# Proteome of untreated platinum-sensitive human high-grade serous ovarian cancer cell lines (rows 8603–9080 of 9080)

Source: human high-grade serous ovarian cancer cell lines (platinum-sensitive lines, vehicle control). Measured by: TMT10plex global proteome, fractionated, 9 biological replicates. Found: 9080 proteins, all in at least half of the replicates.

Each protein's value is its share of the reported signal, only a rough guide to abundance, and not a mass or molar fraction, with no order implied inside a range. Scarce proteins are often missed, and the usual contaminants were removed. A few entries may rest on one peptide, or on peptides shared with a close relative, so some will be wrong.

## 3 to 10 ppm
ACOT4 (Peroxisomal succinyl-coenzyme A thioesterase)
ADGRA3 (Adhesion G protein-coupled receptor A3)
AGTRAP (Type-1 angiotensin II receptor-associated protein)
BTD (Biotinidase)
C11orf52 (Uncharacterized protein C11orf52)
CASP9 (Caspase-9)
CERS4 (Ceramide synthase 4)
CTTNBP2 (Cortactin-binding protein 2)
DOT1L (Histone-lysine N-methyltransferase, H3 lysine-79 specific)
FAAH (Fatty-acid amide hydrolase 1)
FBXO33 (F-box only protein 33)
FBXO6 (F-box only protein 6)
H3C15 (Histone H3.2)
HOXB4 (Homeobox protein Hox-B4)
IDO1 (Indoleamine 2,3-dioxygenase 1)
INSIG2 (Insulin-induced gene 2 protein)
KCNA2 (Potassium voltage-gated channel subfamily A member 2)
KLHL25 (Kelch-like protein 25)
KLHL5 (Kelch-like protein 5)
LARGE2 (Xylosyl- and glucuronyltransferase LARGE2)
MFSD11 (UNC93-like protein MFSD11)
MTRFR (Mitochondrial translation release factor in rescue)
MZT2B (Mitotic-spindle organizing protein 2B)
NABP1 (SOSS complex subunit B2)
PIGP (Phosphatidylinositol N-acetylglucosaminyltransferase subunit P)
PLA2G12A (Group XIIA secretory phospholipase A2)
PXYLP1 (2-phosphoxylose phosphatase 1)
RHBDD1 (Rhomboid-related protein 4)
RMND5B (E3 ubiquitin-protein transferase RMND5B)
RNF170 (E3 ubiquitin-protein ligase RNF170)
SLC25A30 (Kidney mitochondrial carrier protein 1)
SMPD1 (Sphingomyelin phosphodiesterase)
SOX12 (Transcription factor SOX-12)
SOX17 (Transcription factor SOX-17)
SUPT7L (STAGA complex 65 subunit gamma)
SYBU (Syntabulin)
TBKBP1 (TANK-binding kinase 1-binding protein 1)
TMEM147 (BOS complex subunit TMEM147)
ZC3H12A (Endoribonuclease ZC3H12A)
ZC3H12C (Probable ribonuclease ZC3H12C)
ZEB1 (Zinc finger E-box-binding homeobox 1)
ZNF184 (Zinc finger protein 184)
ZNF496 (Zinc finger protein 496)
ZNF580 (Zinc finger protein 580)

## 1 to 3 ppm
ABCA2 (ATP-binding cassette sub-family A member 2)
ABHD14A (Protein ABHD14A)
ABHD17C (Alpha/beta hydrolase domain-containing protein 17C)
ACAP3 (Arf-GAP with coiled-coil, ANK repeat and PH domain-containing protein 3)
ADAMTSL1 (ADAMTS-like protein 1)
ADAT3 (Probable inactive tRNA-specific adenosine deaminase-like protein 3)
ADGRL1 (Adhesion G protein-coupled receptor L1)
AGR3 (Anterior gradient protein 3)
AJAP1 (Adherens junction-associated protein 1)
ALAS1 (5-aminolevulinate synthase, non-specific, mitochondrial)
ALG10 (Dol-P-Glc:Glc(2)Man(9)GlcNAc(2)-PP-Dol alpha-1,2-glucosyltransferase)
AMER3 (##C9JS07_HUMAN ##APC membrane recruitment protein 3)
AMPD1 (AMP deaminase 1)
ANAPC10 (Anaphase-promoting complex subunit 10)
ANKRD10 (Ankyrin repeat domain-containing protein 10)
ANO9 (Anoctamin-9)
APLF (Aprataxin and PNK-like factor)
ARG1 (Arginase-1)
ARHGEF35 (Rho guanine nucleotide exchange factor 35)
ARID3B (AT-rich interactive domain-containing protein 3B)
ARL16 (ADP-ribosylation factor-like protein 16)
ASB3 (Ankyrin repeat and SOCS box protein 3)
ATP7B (Copper-transporting ATPase 2)
B4GALNT1 (Beta-1,4 N-acetylgalactosaminyltransferase 1)
B4GALT2 (Beta-1,4-galactosyltransferase 2)
BBC3 (Bcl-2-binding component 3, isoforms 1/2)
BCHE (Cholinesterase)
BCL2 (Apoptosis regulator Bcl-2)
BICDL2 (BICD family-like cargo adapter 2)
BLOC1S5 (Biogenesis of lysosome-related organelles complex 1 subunit 5)
BLOC1S6 (Biogenesis of lysosome-related organelles complex 1 subunit 6)
BORA (Protein aurora borealis)
BSPRY (B box and SPRY domain-containing protein)
BTG1 (Protein BTG1)
C14orf93 (Uncharacterized protein C14orf93)
C15orf61 (Uncharacterized protein C15orf61)
C1orf43 (Protein C1orf43)
C2CD2L (Phospholipid transfer protein C2CD2L)
C3orf33 (Protein C3orf33)
CAMK4 (Calcium/calmodulin-dependent protein kinase type IV)
CBLC (E3 ubiquitin-protein ligase CBL-C)
CCDC138 (Coiled-coil domain-containing protein 138)
CCDC167 (Coiled-coil domain-containing protein 167)
CCNA1 (Cyclin-A1)
CCNF (Cyclin-F)
CD14 (Monocyte differentiation antigen CD14)
CD82 (CD82 antigen)
CD99 (H7C2F2_HUMAN CD99 antigen)
CDC42EP5 (Cdc42 effector protein 5)
CDCA7 (Cell division cycle-associated protein 7)
CDK10 (Cyclin-dependent kinase 10)
CDKN2B (Cyclin-dependent kinase 4 inhibitor B)
CEBPA (CCAAT/enhancer-binding protein alpha)
CEBPD (CCAAT/enhancer-binding protein delta)
CEBPG (CCAAT/enhancer-binding protein gamma)
CELSR1 (Cadherin EGF LAG seven-pass G-type receptor 1)
CEP164 (Centrosomal protein of 164 kDa)
CEP170P1 (Cep170-like protein)
CHCHD10 (Coiled-coil-helix-coiled-coil-helix domain-containing protein 10, mitochondrial)
CHGA (Chromogranin-A)
CHPT1 (Cholinephosphotransferase 1)
CHST11 (Carbohydrate sulfotransferase 11)
CKLF (Chemokine-like factor)
CMC4 (Cx9C motif-containing protein 4)
COL4A5 (Collagen alpha-5(IV) chain)
COL6A3 (Collagen alpha-3(VI) chain)
CPLX2 (Complexin-2)
CPT1C (Palmitoyl thioesterase CPT1C)
CRPPA (D-ribitol-5-phosphate cytidylyltransferase)
CRY2 (Cryptochrome-2)
CTC1 (CST complex subunit CTC1)
CXCL5 (C-X-C motif chemokine 5)
CYP7B1 (Cytochrome P450 7B1)
DAPP1 (Dual adapter for phosphotyrosine and 3-phosphotyrosine and 3-phosphoinositide)
DCAF12L2 (DDB1- and CUL4-associated factor 12-like protein 2)
DCBLD1 (Discoidin, CUB and LCCL domain-containing protein 1)
DCLRE1C (Protein artemis)
DKFZp434E1119 (Uncharacterized protein DKFZp434E1119)
DLGAP1 (Disks large-associated protein 1)
DLX2 (Homeobox protein DLX-2)
DMBT1 (Scavenger receptor cysteine-rich domain-containing protein DMBT1)
DNMT3B (DNA (cytosine-5)-methyltransferase 3B)
DOK7 (Protein Dok-7)
DPF3 (Zinc finger protein DPF3)
DTD2 (D-aminoacyl-tRNA deacylase 2)
DTX3 (Probable E3 ubiquitin-protein ligase DTX3)
DUSP14 (Dual specificity protein phosphatase 14)
E2F6 (Transcription factor E2F6)
E4F1 (Transcription factor E4F1)
EBF3 (Transcription factor COE3)
EDARADD (Ectodysplasin-A receptor-associated adapter protein)
EEIG1 (Early estrogen-induced gene 1 protein)
EID2 (EP300-interacting inhibitor of differentiation 2)
EIF4G3 (B1AN89_HUMAN Eukaryotic translation initiation factor 4 gamma 3)
EML5 (Echinoderm microtubule-associated protein-like 5)
ENPP1 (Ectonucleotide pyrophosphatase/phosphodiesterase family member 1)
ENPP5 (Ectonucleotide pyrophosphatase/phosphodiesterase family member 5)
ENTR1 (Endosome-associated-trafficking regulator 1)
EPB41L4A (Band 4.1-like protein 4A)
ESPN (Espin)
ETV4 (ETS translocation variant 4)
FAM174A (Membrane protein FAM174A)
FAM193B (Protein FAM193B)
FAM199X (Protein FAM199X)
FAM222B (Protein FAM222B)
FAM89B (Leucine repeat adapter protein 25)
FBN2 (Fibrillin-2)
FEZ1 (Fasciculation and elongation protein zeta-1)
FGFR2 (Fibroblast growth factor receptor 2)
FLI1 (Friend leukemia integration 1 transcription factor)
FRMD4B (FERM domain-containing protein 4B)
FURIN (Furin)
FUT5 (4-galactosyl-N-acetylglucosaminide 3-alpha-L-fucosyltransferase FUT5)
GANC (Neutral alpha-glucosidase C)
GDF15 (Growth/differentiation factor 15)
GDPD3 (Lysophospholipase D GDPD3)
GJA1 (Gap junction alpha-1 protein)
GLCCI1 (Glucocorticoid-induced transcript 1 protein)
GPC6 (Glypican-6)
GTDC1 (tRNA-queuosine alpha-mannosyltransferase)
H7C1B2 (##H7C1B2_HUMAN ##Uncharacterized protein)
HAVCR1 (Hepatitis A virus cellular receptor 1)
HBEGF (Proheparin-binding EGF-like growth factor)
HFE (Hereditary hemochromatosis protein)
HGD (Homogentisate 1,2-dioxygenase)
HGSNAT (Heparan-alpha-glucosaminide N-acetyltransferase)
HIPK1 (Homeodomain-interacting protein kinase 1)
HOXA5 (Homeobox protein Hox-A5)
HOXB6 (Homeobox protein Hox-B6)
ID4 (DNA-binding protein inhibitor ID-4)
IDS (Iduronate 2-sulfatase)
IER2 (Immediate early response gene 2 protein)
IFT46 (Intraflagellar transport protein 46 homolog)
IGFBP5 (Insulin-like growth factor-binding protein 5)
IGSF3 (Immunoglobulin superfamily member 3)
IKZF2 (Zinc finger protein Helios)
IL1B (Interleukin-1 beta)
IL27RA (Interleukin-27 receptor subunit alpha)
IL6 (Interleukin-6)
INO80D (INO80 complex subunit D)
IRAK2 (Interleukin-1 receptor-associated kinase-like 2)
ITGA11 (Integrin alpha-11)
ITGA9 (Integrin alpha-9)
ITPKB (Inositol-trisphosphate 3-kinase B)
KBTBD11 (Kelch repeat and BTB domain-containing protein 11)
KBTBD8 (Kelch repeat and BTB domain-containing protein 8)
KCNK1 (Potassium channel subfamily K member 1)
KDF1 (Keratinocyte differentiation factor 1)
KHK (Ketohexokinase)
KIAA0586 (Protein TALPID3)
KIZ (Centrosomal protein kizuna)
KLF10 (Krueppel-like factor 10)
KLF4 (Krueppel-like factor 4)
KLRG2 (Killer cell lectin-like receptor subfamily G member 2)
KMT5B (Histone-lysine N-methyltransferase KMT5B)
LATS2 (Serine/threonine-protein kinase LATS2)
LBH (Protein LBH)
LGALS9 (Galectin-9)
LHFPL2 (LHFPL tetraspan subfamily member 2 protein)
LIME1 (Lck-interacting transmembrane adapter 1)
LIX1L (LIX1-like protein)
LMO4 (LIM domain transcription factor LMO4)
LPL (Lipoprotein lipase)
LY9 (T-lymphocyte surface antigen Ly-9)
LYST (Lysosomal-trafficking regulator)
MAB21L1 (Putative nucleotidyltransferase MAB21L1)
MAGEH1 (Melanoma-associated antigen H1)
MAL2 (Protein MAL2)
MCM9 (DNA helicase MCM9)
MEF2A (Myocyte-specific enhancer factor 2A)
MEIOC (Meiosis-specific coiled-coil domain-containing protein MEIOC)
MEX3C (RNA-binding E3 ubiquitin-protein ligase MEX3C)
MICB (MHC class I polypeptide-related sequence B)
MKS1 (Tectonic-like complex member MKS1)
MLH3 (DNA mismatch repair protein Mlh3)
MMP2 (72 kDa type IV collagenase)
MMP7 (Matrilysin)
MOSPD1 (Motile sperm domain-containing protein 1)
MOSPD3 (Motile sperm domain-containing protein 3)
MOXD1 (DBH-like monooxygenase protein 1)
MSL3B (MSL complex subunit 3B)
MT1A (Metallothionein-1A)
MTMR7 (Phosphatidylinositol-3-phosphate phosphatase MTMR7)
MTRF1 (Peptide chain release factor 1, mitochondrial)
MUC4 (Mucin-4)
MYNN (Myoneurin)
MYT1L (Myelin transcription factor 1-like protein)
NAALADL2 (Inactive N-acetylated-alpha-linked acidic dipeptidase-like protein 2)
NDUFAF8 (NADH dehydrogenase [ubiquinone] 1 alpha subcomplex assembly factor 8)
NECTIN3 (Nectin-3)
NETO2 (Neuropilin and tolloid-like protein 2)
NKAPD1 (Uncharacterized protein NKAPD1)
NPTXR (Neuronal pentraxin receptor)
NRSN2 (Neurensin-2)
NUAK2 (NUAK family SNF1-like kinase 2)
NUDT6 (Nucleoside diphosphate-linked moiety X motif 6)
ODAD2 (Outer dynein arm-docking complex subunit 2)
OGFOD2 (2-oxoglutarate and iron-dependent oxygenase domain-containing protein 2)
OIP5 (Protein Mis18-beta)
OLFM1 (Noelin)
OLFML2A (Olfactomedin-like protein 2A)
ORAI1 (Calcium release-activated calcium channel protein 1)
PACS2 (Phosphofurin acidic cluster sorting protein 2)
PAK6 (Serine/threonine-protein kinase PAK 6)
PALM3 (Paralemmin-3)
PALMD (Palmdelphin)
PARD6A (Partitioning defective 6 homolog alpha)
PARP8 (Protein mono-ADP-ribosyltransferase PARP8)
PARPBP (PCNA-interacting partner)
PCDHB10 (Protocadherin beta-10)
PCDHB3 (Protocadherin beta-3)
PCGF5 (Polycomb group RING finger protein 5)
PCMTD2 (Protein-L-isoaspartate O-methyltransferase domain-containing protein 2)
PCSK1N (ProSAAS)
PDZD2 (PDZ domain-containing protein 2)
PEMT (Phosphatidylethanolamine N-methyltransferase)
PEX10 (Peroxisome biogenesis factor 10)
PEX11A (Peroxisomal membrane protein 11A)
PEX7 (Peroxisomal targeting signal 2 receptor)
PGAP1 (GPI inositol-deacylase)
PHLDB3 (Pleckstrin homology-like domain family B member 3)
PIGH (Phosphatidylinositol N-acetylglucosaminyltransferase subunit H)
PIGL (N-acetylglucosaminyl-phosphatidylinositol de-N-acetylase)
PIGM (GPI alpha-1,4-mannosyltransferase I, catalytic subunit)
PIGN (GPI ethanolamine phosphate transferase 1)
PIP4P2 (Type 2 phosphatidylinositol 4,5-bisphosphate 4-phosphatase)
PITX2 (Pituitary homeobox 2)
PKIG (cAMP-dependent protein kinase inhibitor gamma)
PLLP (Plasmolipin)
PLP2 (Proteolipid protein 2)
PLPP1 (Phospholipid phosphatase 1)
PLPP2 (Phospholipid phosphatase 2)
PLXNA2 (Plexin-A2)
PPP1R15B (Protein phosphatase 1 regulatory subunit 15B)
PPP1R3F (Protein phosphatase 1 regulatory subunit 3F)
PRICKLE1 (Prickle-like protein 1)
PRICKLE2 (Prickle-like protein 2)
PRIMPOL (DNA-directed primase/polymerase protein)
PROCR (Endothelial protein C receptor)
PROSER3 (Proline and serine-rich protein 3)
PRR15 (Proline-rich protein 15)
PRR3 (Proline-rich protein 3)
PSEN2 (Presenilin-2)
PTGIS (Prostacyclin synthase)
PTK6 (Protein-tyrosine kinase 6)
PTPRE (Receptor-type tyrosine-protein phosphatase epsilon)
PUSL1 (tRNA pseudouridine synthase-like 1)
PWWP3A (PWWP domain-containing DNA repair factor 3A)
RAC3 (Ras-related C3 botulinum toxin substrate 3)
RAPGEF4 (Rap guanine nucleotide exchange factor 4)
RCAN1 (Calcipressin-1)
RCE1 (CAAX prenyl protease 2)
RCHY1 (RING finger and CHY zinc finger domain-containing protein 1)
REC8 (Meiotic recombination protein REC8 homolog)
REEP6 (Receptor expression-enhancing protein 6)
RELT (Tumor necrosis factor receptor superfamily member 19L)
RETREG1 (Reticulophagy regulator 1)
RGS7 (Regulator of G-protein signaling 7)
RIMS3 (Regulating synaptic membrane exocytosis protein 3)
RNF130 (E3 ubiquitin-protein ligase RNF130)
RNF4 (E3 ubiquitin-protein ligase RNF4)
RRAGA (Ras-related GTP-binding protein A)
RTL10 (Protein Bop)
RUBCN (Run domain Beclin-1-interacting and cysteine-rich domain-containing protein)
S100A1 (Protein S100-A1)
SAMD9L (Sterile alpha motif domain-containing protein 9-like)
SART3 (F8VV04_HUMAN Squamous cell carcinoma antigen recognized by T-cells 3)
SDK1 (Protein sidekick-1)
SECTM1 (Secreted and transmembrane protein 1)
SERINC1 (Serine incorporator 1)
SERPINB2 (Plasminogen activator inhibitor 2)
SGMS1 (Phosphatidylcholine:ceramide cholinephosphotransferase 1)
SH2B2 (SH2B adapter protein 2)
SH3TC1 (SH3 domain and tetratricopeptide repeat-containing protein 1)
SLC19A2 (Thiamine transporter 1)
SLC22A3 (Solute carrier family 22 member 3)
SLC22A5 (Organic cation/carnitine transporter 2)
SLC25A28 (Mitoferrin-2)
SLC25A29 (Mitochondrial basic amino acids transporter)
SLC25A39 (Mitochondrial glutathione transporter SLC25A39)
SLC39A13 (Zinc transporter ZIP13)
SLC39A4 (Zinc transporter ZIP4)
SLC6A15 (Sodium-dependent neutral amino acid transporter B(0)AT2)
SLC8A2 (Sodium/calcium exchanger 2)
SMIM1 (Small integral membrane protein 1)
SMIM7 (Small integral membrane protein 7)
SMO (Protein smoothened)
SNAPC5 (snRNA-activating protein complex subunit 5)
SNCB (Beta-synuclein)
SOX13 (Transcription factor SOX-13)
SOX15 (Transcription factor SOX-15)
SPRY2 (Protein sprouty homolog 2)
SREBF1 (Sterol regulatory element-binding protein 1)
STC2 (Stanniocalcin-2)
STRA6 (Receptor for retinol uptake STRA6)
SULF2 (Extracellular sulfatase Sulf-2)
SYNE4 (Nesprin-4)
SYT11 (Synaptotagmin-11)
TATDN3 (Deoxyribonuclease TATDN3)
TBC1D14 (TBC1 domain family member 14)
TBC1D16 (TBC1 domain family member 16)
TBC1D31 (TBC1 domain family member 31)
TEDC1 (Tubulin epsilon and delta complex protein 1)
TET2 (Methylcytosine dioxygenase TET2)
TIAM1 (Rho guanine nucleotide exchange factor TIAM1)
TIAM2 (Rho guanine nucleotide exchange factor TIAM2)
TK2 (Thymidine kinase 2, mitochondrial)
TLCD3A (TLC domain-containing protein 3A)
TLR2 (Toll-like receptor 2)
TMBIM1 (Protein lifeguard 3)
TMC6 (Transmembrane channel-like protein 6)
TMEM134 (Transmembrane protein 134)
TMEM179B (Transmembrane protein 179B)
TMEM183A (Transmembrane protein 183A)
TMEM184B (Transmembrane protein 184B)
TMEM242 (Transmembrane protein 242)
TMEM30B (Cell cycle control protein 50B)
TMEM41B (Transmembrane protein 41B)
TNFSF10 (Tumor necrosis factor ligand superfamily member 10)
TOP1MT (DNA topoisomerase I, mitochondrial)
TRIM36 (E3 ubiquitin-protein ligase TRIM36)
TRIM9 (E3 ubiquitin-protein ligase TRIM9)
TSPAN3 (Tetraspanin-3)
TSPYL2 (Testis-specific Y-encoded-like protein 2)
TUBAL3 (Tubulin alpha chain-like 3)
TUBD1 (Tubulin delta chain)
TUBE1 (Tubulin epsilon chain)
UNC13C (Protein unc-13 homolog C)
UNC5B (Netrin receptor UNC5B)
USB1 (U6 snRNA phosphodiesterase 1)
USP45 (Ubiquitin carboxyl-terminal hydrolase 45)
USP46 (Ubiquitin carboxyl-terminal hydrolase 46)
USPL1 (SUMO-specific isopeptidase USPL1)
WHR1 (Winged helix repair factor 1)
WNT5B (Protein Wnt-5b)
ZBED6 (Zinc finger BED domain-containing protein 6)
ZBTB44 (Zinc finger and BTB domain-containing protein 44)
ZCCHC14 (Zinc finger CCHC domain-containing protein 14)
ZDHHC8 (Palmitoyltransferase ZDHHC8)
ZFP3 (Zinc finger protein 3 homolog)
ZFPM2 (Zinc finger protein ZFPM2)
ZMYM6 (Zinc finger MYM-type protein 6)
ZNF114 (Zinc finger protein 114)
ZNF16 (Zinc finger protein 16)
ZNF160 (Zinc finger protein 160)
ZNF195 (Zinc finger protein 195)
ZNF239 (Zinc finger protein 239)
ZNF274 (Neurotrophin receptor-interacting factor homolog)
ZNF324 (Zinc finger protein 324A)
ZNF431 (Zinc finger protein 431)
ZNF512B (Zinc finger protein 512B)
ZNF552 (Zinc finger protein 552)
ZNF557 (Zinc finger protein 557)
ZNF586 (Zinc finger protein 586)
ZNF587 (Zinc finger protein 587)
ZNF627 (Zinc finger protein 627)
ZNF652 (Zinc finger protein 652)
ZNF792 (Zinc finger protein 792)
ZNF813 (Zinc finger protein 813)
ZNF84 (Zinc finger protein 84)

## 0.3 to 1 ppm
ACBD4 (Acyl-CoA-binding domain-containing protein 4)
AQP5 (Aquaporin-5)
ATP13A3 (H7C1U7_HUMAN Probable cation-transporting ATPase 13A3)
BBS7 (BBSome complex member BBS7)
BMP7 (Bone morphogenetic protein 7)
CHRDL1 (Chordin-like protein 1)
CLDN7 (Claudin-7)
COL3A1 (Collagen alpha-1(III) chain)
COL7A1 (Collagen alpha-1(VII) chain)
CUEDC1 (CUE domain-containing protein 1)
CYP4F8 (Cytochrome P450 4F8)
DCAF12 (DDB1- and CUL4-associated factor 12)
DHRS2 (Dehydrogenase/reductase SDR family member 2, mitochondrial)
DUS4L (tRNA-dihydrouridine(20a/20b) synthase [NAD(P)+]-like)
FKBP11 (Peptidyl-prolyl cis-trans isomerase FKBP11)
FOXO1 (Forkhead box protein O1)
FUOM (Fucose mutarotase)
G3V3P7 (G3V3P7_HUMAN Uncharacterized protein)
GATA6 (Transcription factor GATA-6)
GDPD5 (Glycerophosphodiester phosphodiesterase domain-containing protein 5)
GLI3 (Transcriptional activator GLI3)
GMPR (GMP reductase 1)
H1-6 (Histone H1t)
HEMGN (Hemogen)
HNF1B (Hepatocyte nuclear factor 1-beta)
HNRNPA1L2 (Heterogeneous nuclear ribonucleoprotein A1-like 2)
KIF21B (Kinesin-like protein KIF21B)
KLK10 (Kallikrein-10)
KRTCAP3 (Keratinocyte-associated protein 3)
LANCL3 (LanC-like protein 3)
LHX1 (LIM/homeobox protein Lhx1)
LIPT2 (Octanoyl-[acyl-carrier-protein]:protein N-octanoyltransferase LIPT2, mitochondrial)
LTBP1 (Latent-transforming growth factor beta-binding protein 1)
MACF1 (H0YD69_HUMAN Microtubule-actin cross-linking factor 1, isoforms 1/2/3/5)
MAST3 (Microtubule-associated serine/threonine-protein kinase 3)
MFSD8 (Major facilitator superfamily domain-containing protein 8)
MGAT4A (Alpha-1,3-mannosyl-glycoprotein 4-beta-N-acetylglucosaminyltransferase A)
MPND (MPN domain-containing protein)
NEU3 (Sialidase-3)
NGFR (Tumor necrosis factor receptor superfamily member 16)
OSCAR (A8MWV3_HUMAN Osteoclast-associated immunoglobulin-like receptor)
PHYHD1 (Phytanoyl-CoA dioxygenase domain-containing protein 1)
PLEKHG4 (Puratrophin-1)
RGMB (Repulsive guidance molecule B)
RHBDD3 (Rhomboid domain-containing protein 3)
SCG3 (Secretogranin-3)
SEMA4D (Semaphorin-4D)
SGSM2 (Small G protein signaling modulator 2)
SKI (Ski oncogene)
SLC1A1 (Excitatory amino acid transporter 3)
SLC35D1 (Nucleotide sugar transporter SLC35D1)
SLC40A1 (Ferroportin)
SLC6A6 (Sodium- and chloride-dependent taurine transporter)
SLC6A8 (Sodium- and chloride-dependent creatine transporter 1)
SLF2 (SMC5-SMC6 complex localization factor protein 2)
SPEG (Striated muscle preferentially expressed protein kinase)
SS18L1 (Calcium-responsive transactivator)
STX2 (Syntaxin-2)
TLR3 (Toll-like receptor 3)
TMEM132A (Transmembrane protein 132A)
TRMO (tRNA (adenine(37)-N6)-methyltransferase)
TTC8 (Tetratricopeptide repeat protein 8)
ULBP3 (UL16-binding protein 3)
ZNF264 (Zinc finger protein 264)
ZNF430 (Zinc finger protein 430)
ZNF436 (Zinc finger protein 436)
ZNF724 (Zinc finger protein 724)

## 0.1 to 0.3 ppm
CELSR3 (Cadherin EGF LAG seven-pass G-type receptor 3)
FSTL3 (Follistatin-related protein 3)
NAV3 (Neuron navigator 3)
SERF1A (Small EDRK-rich factor 1)
ZBTB3 (Zinc finger and BTB domain-containing protein 3)
ZNF66 (I3L2D0_HUMAN Putative zinc finger protein 66)

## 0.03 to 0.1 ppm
PRICKLE3 (Prickle planar cell polarity protein 3)